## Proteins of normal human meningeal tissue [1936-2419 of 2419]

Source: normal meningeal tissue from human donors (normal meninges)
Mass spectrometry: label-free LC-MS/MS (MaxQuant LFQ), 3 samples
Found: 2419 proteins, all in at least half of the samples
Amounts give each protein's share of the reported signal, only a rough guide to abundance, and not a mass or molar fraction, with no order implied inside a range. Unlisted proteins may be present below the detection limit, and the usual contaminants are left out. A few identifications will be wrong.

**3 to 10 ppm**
AAMDC (Mth938 domain-containing protein); ABCB1 (ATP-dependent translocase ABCB1); ABCB6 (ATP-binding cassette sub-family B member 6); ABCE1 (ATP-binding cassette sub-family E member 1); ACOX1 (Peroxisomal acyl-coenzyme A oxidase 1); ACSL1 (Long-chain-fatty-acid--CoA ligase 1); ACTR10 (Actin-related protein 10); ACYP2 (Acylphosphatase-2); ADK (Adenosine kinase); ADPRS (ADP-ribosylhydrolase ARH3); ADSS2 (Adenylosuccinate synthetase isozyme 2); AGK (Acylglycerol kinase, mitochondrial); AIDA (Axin interactor, dorsalization-associated protein); ANKFY1 (Rabankyrin-5); ANPEP (Aminopeptidase N); AOX1 (Aldehyde oxidase).
APLP2 (Amyloid beta precursor like protein 2); APOL1 (Apolipoprotein L1); ARCN1 (Coatomer subunit delta); ARF4 (ADP-ribosylation factor 4); ATP5F1EP2/ATP5F1E (ATP synthase subunit epsilon-like protein, mitochondrial); ATRN (Attractin); B2R5J1 (cDNA, FLJ92494, highly similar to Homo sapiens GABA(A) receptor-associated protein (GABARAP), mRNA); B4DK83 (Sodium/hydrogen exchanger); BPHL (Serine hydrolase BPHL); BRK1 (Protein BRICK1); BROX (BRO1 domain-containing protein BROX); BUB3 (Mitotic checkpoint protein BUB3); CAD (Multifunctional protein CAD); CALHM5 (Calcium homeostasis modulator protein 5); CAMK2D (Calcium/calmodulin-dependent protein kinase type II subunit delta); CAST (Calpastatin).
CBS (Cystathionine beta-synthase); CHCHD6 (MICOS complex subunit MIC25); CHGA (Chromogranin-A); CHMP3 (Charged multivesicular body protein 3); CHMP4A (Charged multivesicular body protein 4a); CHORDC1 (Cysteine and histidine-rich domain-containing protein 1); CKAP5 (Cytoskeleton-associated protein 5); CLIC2 (Chloride intracellular channel protein 2); COA6 (Cytochrome c oxidase assembly factor 6 homolog); COL4A1 (Collagen alpha-1(IV) chain); COMMD3 (COMM domain-containing protein 3); COPG1 (Coatomer subunit gamma-1); COPZ1 (Coatomer subunit zeta-1); CPNE1 (Copine-1); CPSF6 (Cleavage and polyadenylation specificity factor subunit 6); CRAT (Carnitine O-acetyltransferase).
CSDE1 (Cold shock domain-containing protein E1); CSNK2B (Casein kinase II subunit beta); CTSA (Lysosomal protective protein); CTSS (Cathepsin S); CYB5R2 (NADH-cytochrome b5 reductase 2); DCTN4 (Dynactin subunit 4); DENR (Density-regulated protein); DHRS1 (Dehydrogenase/reductase SDR family member 1); DHX15 (ATP-dependent RNA helicase DHX15); DLG4 (Disks large homolog 4); DNAJC13 (DnaJ homolog subfamily C member 13); DNAJC3 (DnaJ homolog subfamily C member 3); DYNC1LI1 (Cytoplasmic dynein 1 light intermediate chain 1); EFTUD2 (116 kDa U5 small nuclear ribonucleoprotein component); EHD4 (EH domain-containing protein 4); EIF4A3 (Eukaryotic initiation factor 4A-III).
EMC1 (ER membrane protein complex subunit 1); EMD (Emerin); EPS8 (Epidermal growth factor receptor kinase substrate 8); ERGIC1 (Endoplasmic reticulum-Golgi intermediate compartment protein 1); ESYT2 (Extended synaptotagmin-2); EXOC4 (Exocyst complex component 4); F12 (Coagulation factor XII); FAM169A (Soluble lamin-associated protein of 75 kDa); FARSA (Phenylalanine--tRNA ligase alpha subunit); FDXR (NADPH:adrenodoxin oxidoreductase, mitochondrial); FHL2 (Four and a half LIM domains protein 2); FKBP7 (Peptidyl-prolyl cis-trans isomerase FKBP7); FXYD1 (Phospholemman); GAA (Lysosomal alpha-glucosidase); GBE1 (1,4-alpha-glucan-branching enzyme); GCDH (Glutaryl-CoA dehydrogenase, mitochondrial).
GCLM (Glutamate--cysteine ligase regulatory subunit); GHITM (Growth hormone-inducible transmembrane protein); GMPS (GMP synthase [glutamine-hydrolyzing]); GNAI3 (Guanine nucleotide-binding protein G(i) subunit alpha-3); GNS (N-acetylglucosamine-6-sulfatase); H6PD (GDH/6PGL endoplasmic bifunctional protein); HBZ (Hemoglobin subunit zeta); HDAC1 (Histone deacetylase 1); HDDC2 (5'-deoxynucleotidase HDDC2); HDLBP (Vigilin); HEL-176 (Epididymis luminal protein 176); HLA-DRB1 (HLA class II histocompatibility antigen, DRB1 beta chain); HPCAL4 (Hippocalcin-like protein 4); HSD17B11 (Estradiol 17-beta-dehydrogenase 11); IDE (Insulin-degrading enzyme); IGSF21 (Immunoglobulin superfamily member 21).
IPO9 (Importin-9); IQGAP2 (Ras GTPase-activating-like protein IQGAP2); ITSN1 (Intersectin-1); KCNMA1 (Calcium-activated potassium channel subunit alpha-1); KIAA0513 (Uncharacterized protein KIAA0513); KLC1 (Kinesin light chain 1); KLK6 (Kallikrein-6); LAMTOR1 (Ragulator complex protein LAMTOR1); LMAN1 (Protein ERGIC-53); LMF2 (Lipase maturation factor 2); LRBA (Lipopolysaccharide-responsive and beige-like anchor protein); LRP1B (Low-density lipoprotein receptor-related protein 1B); LRRC47 (Leucine-rich repeat-containing protein 47); LRRFIP1 (Leucine-rich repeat flightless-interacting protein 1); LSM3 (U6 snRNA-associated Sm-like protein LSm3); LSM4 (U6 snRNA-associated Sm-like protein LSm4).
LSM8 (U6 snRNA-associated Sm-like protein LSm8); LSS (Lanosterol synthase); LYPLAL1 (Lysophospholipase-like protein 1); MAGOH/MAGOHB (Protein mago nashi homolog); MAGT1 (Dolichyl-diphosphooligosaccharide--protein glycosyltransferase subunit MAGT1); MARS1 (Methionine--tRNA ligase, cytoplasmic); MBLAC2 (Acyl-coenzyme A thioesterase MBLAC2); MDK (Midkine); METAP2 (Methionine aminopeptidase 2); MLYCD (Malonyl-CoA decarboxylase, mitochondrial); MPDU1 (Mannose-P-dolichol utilization defect 1 protein); MTARC2 (Mitochondrial amidoxime reducing component 2); MTDH (Protein LYRIC); MYH4 (Myosin-4); NAA15 (N-alpha-acetyltransferase 15, NatA auxiliary subunit); NECAP2 (Adaptin ear-binding coat-associated protein 2).
NECTIN1 (Nectin-1); NEK9 (Serine/threonine-protein kinase Nek9); NHERF2 (Na(+)/H(+) exchange regulatory cofactor NHE-RF2); NIBAN1 (Protein Niban 1); NMT1 (Glycylpeptide N-tetradecanoyltransferase 1); NNMT (Nicotinamide N-methyltransferase); NONO (Non-POU domain-containing octamer-binding protein); NPLOC4 (Nuclear protein localization protein 4 homolog); NRP1 (Neuropilin-1); NT5C (5'(3')-deoxyribonucleotidase, cytosolic type); NTRK3 (NT-3 growth factor receptor); NUP155 (Nuclear pore complex protein Nup155); NUP205 (Nuclear pore complex protein Nup205); OBSCN (Obscurin); PANK4 (4'-phosphopantetheine phosphatase); PBXIP1 (Pre-B-cell leukemia transcription factor-interacting protein 1).
PCNA (Proliferating cell nuclear antigen); PF4/PF4V1 (Platelet factor 4); PIK3R1 (Phosphatidylinositol 3-kinase regulatory subunit alpha); PLGRKT (Plasminogen receptor (KT)); PLXNA2 (Plexin-A2); PODN (Podocan); POFUT1 (GDP-fucose protein O-fucosyltransferase 1); POGLUT3 (Protein O-glucosyltransferase 3); PON2 (Serum paraoxonase/arylesterase 2); PPIF (Peptidyl-prolyl cis-trans isomerase F, mitochondrial); PPP1CC (Serine/threonine-protein phosphatase PP1-gamma catalytic subunit); PPP1R12B (Protein phosphatase 1 regulatory subunit 12B); PPP2R5E (Serine/threonine-protein phosphatase 2A 56 kDa regulatory subunit epsilon isoform); PRKAR1A (cAMP-dependent protein kinase type I-alpha regulatory subunit); PRKAR2B (cAMP-dependent protein kinase type II-beta regulatory subunit); PRMT1 (Protein arginine N-methyltransferase 1).
PRPF19 (Pre-mRNA-processing factor 19); PSIP1 (PC4 and SFRS1-interacting protein); PSMB10 (Proteasome subunit beta type-10); PSMD10 (26S proteasome non-ATPase regulatory subunit 10); PSMD5 (26S proteasome non-ATPase regulatory subunit 5); PTGIS (Prostacyclin synthase); PTGR2 (Prostaglandin reductase 2); PTK7 (Inactive tyrosine-protein kinase 7); PTPRF (Receptor-type tyrosine-protein phosphatase F); PURB (Transcriptional regulator protein Pur-beta); Q96JV8 (cDNA FLJ14943 fis, clone PLACE1011371, weakly similar to INTER-ALPHA-TRYPSIN INHIBITOR HEAVY CHAIN H2); QPRT (Nicotinate-nucleotide pyrophosphorylase [carboxylating]); RAB13 (Ras-related protein Rab-13); RAB9B (Ras-related protein Rab-9B); RBM3 (RNA-binding protein 3); RBP4 (Retinol-binding protein 4).
RDH11 (Retinol dehydrogenase 11); RICTOR (Rapamycin-insensitive companion of mTOR); RMDN1 (Regulator of microtubule dynamics protein 1); RNASE4 (Ribonuclease 4); RPL37A (Large ribosomal subunit protein eL43); RPL38 (Large ribosomal subunit protein eL38); RPS21 (Small ribosomal subunit protein eS21); RPS26/RPS26P11 (Small ribosomal subunit protein eS26); SAE1 (SUMO-activating enzyme subunit 1); SAFB2 (Scaffold attachment factor B2); SAMHD1 (Deoxynucleoside triphosphate triphosphohydrolase SAMHD1); SBSPON (Somatomedin-B and thrombospondin type-1 domain-containing protein); SDCBP (Syntenin-1); SEC14L2 (SEC14-like protein 2); SEC22B (Vesicle-trafficking protein SEC22b); SEC31A (Protein transport protein Sec31A).
SEL1L (Protein sel-1 homolog 1); SEZ6L (Seizure 6-like protein); SF3A2 (Splicing factor 3A subunit 2); SF3B6 (Splicing factor 3B subunit 6); SGTA (Small glutamine-rich tetratricopeptide repeat-containing protein alpha); SHMT2 (Serine hydroxymethyltransferase, mitochondrial); SHTN1 (Shootin-1); SKIC3 (Superkiller complex protein 3); SKIC8 (Superkiller complex protein 8); SLC12A2 (Solute carrier family 12 member 2); SLC33A1 (Acetyl-coenzyme A transporter 1); SLC35A4 (SLC35A4 upstream open reading frame protein); SLC41A3 (Solute carrier family 41 member 3); SLC6A11 (Sodium- and chloride-dependent GABA transporter 3); SLMAP (Sarcolemmal membrane-associated protein); SMC3 (Structural maintenance of chromosomes protein 3).
SNCG (Gamma-synuclein); SNRPA1 (U2 small nuclear ribonucleoprotein A'); SNRPN/SNRPB (Small nuclear ribonucleoprotein-associated protein N); SNX5 (Sorting nexin-5); SPATA20 (Spermatogenesis-associated protein 20); SPP1 (Osteopontin); SRSF4 (Serine/arginine-rich splicing factor 4); SRSF9 (Serine/arginine-rich splicing factor 9); STAM (Signal transducing adapter molecule 1); STAT1 (Signal transducer and activator of transcription 1-alpha/beta); STRAP (Serine-threonine kinase receptor-associated protein); STXBP3 (Syntaxin-binding protein 3); SUMF2 (Inactive C-alpha-formylglycine-generating enzyme 2); SYNGR2 (Synaptogyrin-2); TACO1 (Translational activator of cytochrome c oxidase 1); TCEA1 (Transcription elongation factor A protein 1).
TGFB1I1 (Transforming growth factor beta-1-induced transcript 1 protein); TGOLN2 (Trans-Golgi network integral membrane protein 2); THBS2 (Thrombospondin-2); THRAP3 (Thyroid hormone receptor-associated protein 3); THYN1 (Thymocyte nuclear protein 1); TIMM50 (Mitochondrial import inner membrane translocase subunit TIM50); TIMP1 (Metalloproteinase inhibitor 1); TM7SF2 (Delta(14)-sterol reductase TM7SF2); TMSB10 (Thymosin beta-10); TMX4 (Thioredoxin-related transmembrane protein 4); TOM1L2 (TOM1-like protein 2); TOP2B (DNA topoisomerase 2-beta); TUBB6 (Tubulin beta-6 chain); TXNRD1 (Thioredoxin reductase 1, cytoplasmic); TXNRD2 (Thioredoxin reductase 2, mitochondrial); U2AF2 (Splicing factor U2AF 65 kDa subunit).
UBA2 (SUMO-activating enzyme subunit 2); UBA6 (Ubiquitin-like modifier-activating enzyme 6); UBE4A (Ubiquitin conjugation factor E4 A); UBQLN1 (Ubiquilin-1); UBXN6 (UBX domain-containing protein 6); UGDH (UDP-glucose 6-dehydrogenase); UTRN (Utrophin); VPS26B (Vacuolar protein sorting-associated protein 26B); VPS28 (Vacuolar protein sorting-associated protein 28 homolog); VPS4B (Vacuolar protein sorting-associated protein 4B); WASF1 (Actin-binding protein WASF1); WDR48 (WD repeat-containing protein 48); WIPI2 (WD repeat domain phosphoinositide-interacting protein 2).

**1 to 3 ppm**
ABCB7 (Iron-sulfur clusters transporter ABCB7, mitochondrial); ABCC4 (ATP-binding cassette sub-family C member 4); ABCD3 (ATP-binding cassette sub-family D member 3); ABLIM1 (Actin-binding LIM protein 1); ABRAXAS2 (BRISC complex subunit Abraxas 2); ACTL6A (Actin-like protein 6A); AGPS (Alkyldihydroxyacetonephosphate synthase, peroxisomal); AIMP2 (Aminoacyl tRNA synthase complex-interacting multifunctional protein 2); ALDH1L2 (Mitochondrial 10-formyltetrahydrofolate dehydrogenase); ALYREF (THO complex subunit 4); ANG (Angiogenin); APOM (Apolipoprotein M); APOOL (MICOS complex subunit MIC27); ARPIN (Arpin); ASL (Argininosuccinate lyase); BAG2 (BAG family molecular chaperone regulator 2); BAG6 (Large proline-rich protein BAG6); BRI3BP (BRI3-binding protein); CADM4 (Cell adhesion molecule 4); CAMP (Cathelicidin antimicrobial peptide); CARS2 (Probable cysteine--tRNA ligase, mitochondrial); CBX1 (Chromobox protein homolog 1); CBX5 (Chromobox protein homolog 5); CCAR2 (Cell cycle and apoptosis regulator protein 2); CD109 (CD109 antigen); CDH2 (Cadherin-2); CEND1 (Cell cycle exit and neuronal differentiation protein 1); CETN2 (Centrin-2); CHD5 (Chromodomain-helicase-DNA-binding protein 5); CHMP2B (Charged multivesicular body protein 2b).
CHMP4B (Charged multivesicular body protein 4b); CIAPIN1 (Anamorsin); CLDN5 (Claudin-5); CLEC3B (Tetranectin); CNPY3 (Protein canopy homolog 3); CNPY4 (Protein canopy homolog 4); CPD (Carboxypeptidase D); CPS1 (Carbamoyl-phosphate synthase [ammonia], mitochondrial); CRTAC1 (Cartilage acidic protein 1); CUL4A (Cullin-4A); DCTD (Deoxycytidylate deaminase); DDX3X (ATP-dependent RNA helicase DDX3X); DEFA3/DEFA1 (Neutrophil defensin 3); DEK (Protein DEK); DNAJA1 (DnaJ homolog subfamily A member 1); DNAJC10 (DnaJ homolog subfamily C member 10); DOCK1 (Dedicator of cytokinesis protein 1); DPP7 (Dipeptidyl peptidase 2); DPYD (Dihydropyrimidine dehydrogenase [NADP(+)]); ECPAS (Proteasome adapter and scaffold protein ECM29); EDF1 (Endothelial differentiation-related factor 1); ELMO1 (Engulfment and cell motility protein 1); EMILIN1 (EMILIN-1); ENPP1 (Ectonucleotide pyrophosphatase/phosphodiesterase family member 1); EPHA4 (Ephrin type-A receptor 4); ERLIN1 (Erlin-1); FAF2 (FAS-associated factor 2); FAM114A1 (Protein NOXP20); FBL (rRNA 2'-O-methyltransferase fibrillarin); FBP1 (Fructose-1,6-bisphosphatase 1).
FKBP10 (Peptidyl-prolyl cis-trans isomerase FKBP10); FKBP15 (FK506-binding protein 15); FMNL2 (Formin-like protein 2); GAS7 (Growth arrest-specific protein 7); GLRX3 (Glutaredoxin-3); GMDS (GDP-mannose 4,6 dehydratase); GOLGA7 (Golgin subfamily A member 7); GRIA3 (Glutamate receptor 3); GRIPAP1 (GRIP1-associated protein 1); GYS1 (Glycogen [starch] synthase, muscle); H2AX (Histone H2AX); HCLS1 (Hematopoietic lineage cell-specific protein); HIP1 (Huntingtin-interacting protein 1); HNRNPA0 (Heterogeneous nuclear ribonucleoprotein A0); HNRNPDL (Heterogeneous nuclear ribonucleoprotein D-like); HNRNPH1 (Heterogeneous nuclear ribonucleoprotein H); HNRNPH2 (Heterogeneous nuclear ribonucleoprotein H2); HOOK3 (Protein Hook homolog 3); HSPE1-MOB4 (HSPE1-MOB4 readthrough); IFI16 (Gamma-interferon-inducible protein 16); IGKV1-17 (Immunoglobulin kappa variable 1-17); IMPDH2 (Inosine-5'-monophosphate dehydrogenase 2); ITGA9 (Integrin alpha-9); ITPA (Inosine triphosphate pyrophosphatase); IVL (Involucrin); KANK2 (KN motif and ankyrin repeat domain-containing protein 2); KGD4 (Alpha-ketoglutarate dehydrogenase component 4); KIF13A/KIF13B (Kinesin-like protein KIF13A); LEPR (Leptin receptor); LYPLA2 (Acyl-protein thioesterase 2).
MAN2A1 (Alpha-mannosidase 2); MB (Myoglobin); MCCC1 (Methylcrotonoyl-CoA carboxylase subunit alpha, mitochondrial); MMAB (Corrinoid adenosyltransferase MMAB); MMP8 (Neutrophil collagenase); MMP9 (Matrix metalloproteinase-9); MOGS (Mannosyl-oligosaccharide glucosidase); MPRIP (Myosin phosphatase Rho-interacting protein); NADSYN1 (Glutamine-dependent NAD(+) synthetase); NAGA (Alpha-N-acetylgalactosaminidase); NCKAP1L (Nck-associated protein 1-like); NDUFB6 (NADH dehydrogenase [ubiquinone] 1 beta subcomplex subunit 6); NEK7 (Serine/threonine-protein kinase Nek7); NSUN2 (RNA cytosine C(5)-methyltransferase NSUN2); NUDT4/NUDT4B (Diphosphoinositol polyphosphate phosphohydrolase 2); NUP133 (Nuclear pore complex protein Nup133); NXN (Nucleoredoxin); P3H1 (Prolyl 3-hydroxylase 1); PAWR (PRKC apoptosis WT1 regulator protein); PCOLCE (Procollagen C-endopeptidase enhancer 1); PDAP1 (28 kDa heat- and acid-stable phosphoprotein); PDK3 ([Pyruvate dehydrogenase (acetyl-transferring)] kinase isozyme 3, mitochondrial); PLD1 (Phospholipase D1); PLXNA4 (Plexin-A4); PML (Protein PML); POLR2H (DNA-directed RNA polymerases I, II, and III subunit RPABC3); PPCS (Phosphopantothenate--cysteine ligase); PRCP (Lysosomal Pro-X carboxypeptidase); PRKCD (Protein kinase C delta type); PSME3 (Proteasome activator complex subunit 3).
PSPH (Phosphoserine phosphatase); PTGFRN (Prostaglandin F2 receptor negative regulator); PTPRC (Receptor-type tyrosine-protein phosphatase C); QARS1 (Glutamine--tRNA ligase); RALY (RNA-binding protein Raly); RANGAP1 (Ran GTPase-activating protein 1); RASA1 (Ras GTPase-activating protein 1); RBBP9 (Serine hydrolase RBBP9); RPA1 (Replication protein A 70 kDa DNA-binding subunit); RPL18A (Large ribosomal subunit protein eL20); RPS27L (Ribosomal protein eS27-like); S100A16 (Protein S100-A16); S100A4 (Protein S100-A4); S100P (Protein S100-P); SAP18 (Histone deacetylase complex subunit SAP18); SART3 (Spliceosome associated factor 3, U4/U6 recycling protein); SCARA5 (Scavenger receptor class A member 5); SCPEP1 (Retinoid-inducible serine carboxypeptidase); SDSL (Serine dehydratase-like); SEH1L (Nucleoporin SEH1); SEPHS1 (Selenide, water dikinase 1); SEZ6L2 (Seizure 6-like protein 2); SF3B2 (Splicing factor 3B subunit 2); SGSH (N-sulphoglucosamine sulphohydrolase); SHOC2 (Leucine-rich repeat protein SHOC-2); SKIC2 (Superkiller complex protein 2); SLC16A7 (Monocarboxylate transporter 2); SLC39A11 (Zinc transporter ZIP11); SLC9B2 (Sodium/hydrogen exchanger 9B2); SNAP23 (Synaptosomal-associated protein 23).
SNAP29 (Synaptosomal-associated protein 29); SNRNP70 (U1 small nuclear ribonucleoprotein 70 kDa); SNRPB2 (U2 small nuclear ribonucleoprotein B''); SNRPD1 (Small nuclear ribonucleoprotein Sm D1); SNRPG/SNRPGP15 (Small nuclear ribonucleoprotein G); SRP68 (Signal recognition particle subunit SRP68); STIM1 (Stromal interaction molecule 1); STK24 (Serine/threonine-protein kinase 24); STUB1 (E3 ubiquitin-protein ligase CHIP); SULT1A1/SULT1A2 (Sulfotransferase 1A1); SVIL (Supervillin); SYNJ2BP-COX16 (SYNJ2BP-COX16 readthrough); TAF15 (TATA-binding protein-associated factor 2N); TAP1 (Antigen peptide transporter 1); TAPBP (Tapasin); TARDBP (TAR DNA-binding protein 43); TBXAS1 (Thromboxane-A synthase); THEM6 (Protein THEM6); TIAL1 (Nucleolysin TIAR); TIGAR (Fructose-2,6-bisphosphatase TIGAR); TJP2 (Tight junction protein 2); TK2 (Thymidine kinase 2, mitochondrial); TM9SF3 (Transmembrane 9 superfamily member 3); TMED1 (Transmembrane emp24 domain-containing protein 1); TMED9 (Transmembrane emp24 domain-containing protein 9); TP53I3 (Quinone oxidoreductase PIG3); TRNT1 (CCA tRNA nucleotidyltransferase 1, mitochondrial); TUB (Tubby protein homolog); TXN2 (Thioredoxin, mitochondrial); UACA (Uveal autoantigen with coiled-coil domains and ankyrin repeats).
UBE3A (Ubiquitin-protein ligase E3A); UBQLN2 (Ubiquilin-2); USP24 (Ubiquitin carboxyl-terminal hydrolase 24); VPS4A (Vacuolar protein sorting-associated protein 4A); VTI1B (Vesicle transport through interaction with t-SNAREs homolog 1B); WASF2 (Actin-binding protein WASF2); WNK1 (Serine/threonine-protein kinase WNK1); XPOT (Exportin-T); ZG16B (Pancreatic adenocarcinoma up-regulated factor).

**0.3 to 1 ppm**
ACAP2 (Arf-GAP with coiled-coil, ANK repeat and PH domain-containing protein 2); AP3B1 (AP-3 complex subunit beta-1); APIP (Methylthioribulose-1-phosphate dehydratase); APOA4 (Apolipoprotein A-IV); APOL2 (Apolipoprotein L2); ATP5IF1 (ATPase inhibitor, mitochondrial); C1QTNF5 (Complement C1q tumor necrosis factor-related protein 5); CCDC6 (Coiled-coil domain-containing protein 6); CDH1 (Cadherin-1); CGNL1 (Cingulin-like protein 1); DAB2 (Disabled homolog 2); DNAJB11 (DnaJ homolog subfamily B member 11); EIF5B (Eukaryotic translation initiation factor 5B); FABP1 (Fatty acid-binding protein, liver); FCGBP (IgGFc-binding protein); FDX1 (Adrenodoxin, mitochondrial); FXR1 (RNA-binding protein FXR1); GIGYF2 (GRB10-interacting GYF protein 2); GLRX5 (Glutaredoxin-related protein 5, mitochondrial); GOLIM4 (Golgi integral membrane protein 4); GPNMB (Transmembrane glycoprotein NMB); HMCN1 (Hemicentin-1); ISG15 (Ubiquitin-like protein ISG15); MXRA7 (Matrix-remodeling-associated protein 7); NCK1 (SH2/SH3 adapter protein NCK1); NUDT2 (Bis(5'-nucleosyl)-tetraphosphatase [asymmetrical]); ORMDL3 (ORM1-like protein 3); PKP2 (Plakophilin-2); PLEKHA6 (Pleckstrin homology domain-containing family A member 6).
PM20D2 (Xaa-Arg dipeptidase); PRG4 (Proteoglycan 4); RCN2 (Reticulocalbin-2); SF1 (Splicing factor 1); SF3B5 (Splicing factor 3B subunit 5); SUMO1 (Small ubiquitin-related modifier 1); SWAP70 (Switch-associated protein 70); UBL5 (Ubiquitin-like protein 5); UFM1 (Ubiquitin-fold modifier 1); VTA1 (Vacuolar protein sorting-associated protein VTA1 homolog).

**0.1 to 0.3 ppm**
HMGN2 (Non-histone chromosomal protein HMG-17); MME (Neprilysin).

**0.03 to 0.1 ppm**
CYB5B (Cytochrome b5 type B).